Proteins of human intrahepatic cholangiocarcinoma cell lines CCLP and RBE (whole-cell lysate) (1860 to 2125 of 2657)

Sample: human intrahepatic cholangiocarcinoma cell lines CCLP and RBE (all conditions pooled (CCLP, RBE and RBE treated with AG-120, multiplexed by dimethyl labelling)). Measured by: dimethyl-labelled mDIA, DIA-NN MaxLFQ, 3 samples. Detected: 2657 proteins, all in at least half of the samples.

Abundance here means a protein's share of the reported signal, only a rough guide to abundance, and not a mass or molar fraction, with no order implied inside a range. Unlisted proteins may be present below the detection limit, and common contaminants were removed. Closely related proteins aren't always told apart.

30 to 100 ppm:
AATF [Q9NY61]
ABCC1 [P33527]
ABLIM1 [O14639]
ACIN1 [Q9UKV3]
ACSF2 [Q96CM8]
ACSL3 [O95573]
ACY1 [Q03154]
ADPRS [Q9NX46]
ALDH5A1 [P51649]
AMPD2 [Q01433]
AP3M1 [Q9Y2T2]
APPL1 [Q9UKG1]
AQR [O60306]
ARFGAP1 [Q8N6T3]
ARID1A [O14497]
ATAD3A [Q9NVI7]
ATP2B1 [P20020]
ATP2B4 [P23634]
ATP2C1 [P98194]
ATP5MF [P56134]
ATP6V1G1 [O75348]
BLOC1S1 [P78537]
BLOC1S3 [Q6QNY0]
BRD3 [Q15059]
CAMK2D [Q13557]
CARM1 [Q86X55]
CAVIN2 [O95810]
CCDC6 [Q16204]
CD276 [Q5ZPR3]
CDC123 [O75794]
CDH1 [P12830]
CDK11B [P21127]
CDKN2AIPNL [Q96HQ2]
CENPV [Q7Z7K6]
CFAP20 [Q9Y6A4]
CHMP2A [O43633]
CIAPIN1 [Q6FI81]
CLPTM1 [O96005]
CMAS [Q8NFW8]
CNOT9 [Q92600]
COL18A1 [P39060]
COPS4 [Q9BT78]
COX7A2L [O14548]
CRNKL1 [Q9BZJ0]
CSK [P41240]
CTNNBL1 [Q8WYA6]
CYB5R1 [Q9UHQ9]
DAP3 [P51398]
DCPS [Q96C86]
DCTN4 [Q9UJW0]
DDI2 [Q5TDH0]
DHCR7 [Q9UBM7]
DHX30 [Q7L2E3]
DIDO1 [Q9BTC0]
DNTTIP2 [Q5QJE6]
DR1 [Q01658]
DST [Q03001]
EDC4 [Q6P2E9]
EIF2B3 [Q9NR50]
EIF2B4 [Q9UI10]
EPB41L1 [Q9H4G0]
EPN2 [O95208]
ERC1 [Q8IUD2]
ERMP1 [Q7Z2K6]
EXOSC1 [Q9Y3B2]
EXOSC4 [Q9NPD3]
F11R [Q9Y624]
FAM114A2 [Q9NRY5]
FAM3C [Q92520]
FAM98B [Q52LJ0]
FHL2 [Q14192]
FKBP10 [Q96AY3]
FN3KRP [Q9HA64]
GCLC [P48506]
GEMIN4 [P57678]
GEMIN5 [Q8TEQ6]
GIT1 [Q9Y2X7]
GLB1 [P16278]
GLG1 [Q92896]
GLRX [P35754]
GMPR2 [Q9P2T1]
GNE [Q9Y223]
GOLM1 [Q8NBJ4]
GOLPH3 [Q9H4A6]
GPATCH4 [Q5T3I0]
GPD2 [P43304]
GPHN [Q9NQX3]
GRSF1 [Q12849]
GTF2F2 [P13984]
GTF3C1 [Q12789]
GTF3C4 [Q9UKN8]
HMBS [P08397]
HSPG2 [P98160]
ILK [Q13418]
IMPA1 [P29218]
IPO9 [Q96P70]
IQGAP2 [Q13576]
IRS1 [P35568]
ITPRID2 [P28290]
KIF2A [O00139]
KNOP1 [Q1ED39]
KPNA3 [O00505]
LAMC1 [P11047]
LARP4B [Q92615]
LIMA1 [Q9UHB6]
LMCD1 [Q9NZU5]
LRBA [P50851]
LTV1 [Q96GA3]
LUZP1 [Q86V48]
MAP1S [Q66K74]
MCTS1 [Q9ULC4]
METAP1 [P53582]
MICAL3 [Q7RTP6]
MIEN1 [Q9BRT3]
MIX23 [Q4VC31]
MPG [P29372]
MPRIP [Q6WCQ1]
MRPS22 [P82650]
MRPS31 [Q92665]
MRPS5 [P82675]
MRPS9 [P82933]
MTA2 [O94776]
MTREX [P42285]
NAA25 [Q14CX7]
NCAPG [Q9BPX3]
NCS1 [P62166]
NCSTN [Q92542]
NDUFA12 [Q9UI09]
NDUFA2 [O43678]
NDUFS6 [O75380]
NELFA [Q9H3P2]
NELFE [P18615]
NENF [Q9UMX5]
NIT1 [Q86X76]
NLE1 [Q9NVX2]
NLN [Q9BYT8]
NME3 [Q13232]
NOP9 [Q86U38]
NPLOC4 [Q8TAT6]
NSA2 [O95478]
NSDHL [Q15738]
NUDT1 [P36639]
NUFIP2 [Q7Z417]
NUP160 [Q12769]
NUP37 [Q8NFH4]
NUP54 [Q7Z3B4]
OGFR [Q9NZT2]
OSBPL8 [Q9BZF1]
OTUD6B [Q8N6M0]
OXCT1 [P55809]
OXR1 [Q8N573]
OXSR1 [O95747]
P3H2 [Q8IVL5]
PABPN1 [Q86U42]
PACS1 [Q6VY07]
PAPOLA [P51003]
PAPSS2 [O95340]
PBK [Q96KB5]
PC [P11498]
PCID2 [Q5JVF3]
PDZD8 [Q8NEN9]
PEF1 [Q9UBV8]
PHF6 [Q8IWS0]
PLAA [Q9Y263]
PLBD2 [Q8NHP8]
PLCB3 [Q01970]
PLOD1 [Q02809]
PLP2 [Q04941]
PLRG1 [O43660]
PNO1 [Q9NRX1]
POLR1D [P0DPB6]
POLR2E [P19388]
PPP1R18 [Q6NYC8]
PPP2R5D [Q14738]
PRKRA [O75569]
PROSER2 [Q86WR7]
PRPF38A [Q8NAV1]
PSMG2 [Q969U7]
PTPN6 [P29350]
PUDP [Q08623]
PUM3 [Q15397]
PUS1 [Q9Y606]
PXN [P49023]
PYCR2 [Q96C36]
PYM1 [Q9BRP8]
QNG1 [Q5T6V5]
RAB9A [P51151]
RAP2B [P61225]
RBM10 [P98175]
RBM3 [P98179]
RFC4 [P35249]
RIN1 [Q13671]
RNASEH2A [O75792]
RNF114 [Q9Y508]
RNF126 [Q9BV68]
RP2 [O75695]
RPA3 [P35244]
RPS6KA3 [P51812]
RRM2B [Q7LG56]
RRP15 [Q9Y3B9]
SAP30BP [Q9UHR5]
SART3 [Q15020]
SCAMP1 [O15126]
SEC23IP [Q9Y6Y8]
SEC63 [Q9UGP8]
SEPHS1 [P49903]
SERPINE1 [P05121]
SF3A2 [Q15428]
SIRT5 [Q9NXA8]
SLC25A10 [Q9UBX3]
SLC27A4 [Q6P1M0]
SLC30A1 [Q9Y6M5]
SLC44A1 [Q8WWI5]
SLC4A7 [Q9Y6M7]
SMAD3 [P84022]
SMARCD2 [Q92925]
SMNDC1 [O75940]
SMPD4 [Q9NXE4]
SMU1 [Q2TAY7]
SNF8 [Q96H20]
SNRPC [P09234]
SPOUT1 [Q5T280]
SRP68 [Q9UHB9]
SSU72 [Q9NP77]
STAM2 [O75886]
STAT1 [P42224]
STIM1 [Q13586]
STUB1 [Q9UNE7]
STXBP2 [Q15833]
STXBP3 [O00186]
SUPT6H [Q7KZ85]
TAP2 [Q03519]
TATDN1 [Q6P1N9]
TBCD [Q9BTW9]
TBK1 [Q9UHD2]
TESC [Q96BS2]
THEM6 [Q8WUY1]
TIMM8B [Q9Y5J9]
TM9SF4 [Q92544]
TNFAIP2 [Q03169]
TRIOBP [Q9H2D6]
TRIP12 [Q14669]
TRMT10C [Q7L0Y3]
TSC22D2 [O75157]
TSG101 [Q99816]
TXNDC9 [O14530]
UBE2Z [Q9H832]
UBE3A [Q05086]
UBR4 [Q5T4S7]
UBXN1 [Q04323]
UNK [Q9C0B0]
UROD [P06132]
UTP18 [Q9Y5J1]
UTP6 [Q9NYH9]
VPS28 [Q9UK41]
VPS36 [Q86VN1]
VPS4A [Q9UN37]
VWA8 [A3KMH1]
WASF2 [Q9Y6W5]
WDR46 [O15213]
WTAP [Q15007]
XPO7 [Q9UIA9]
YKT6 [O15498]
ZC3H15 [Q8WU90]
ZNHIT2 [Q9UHR6]
ZRANB2 [O95218]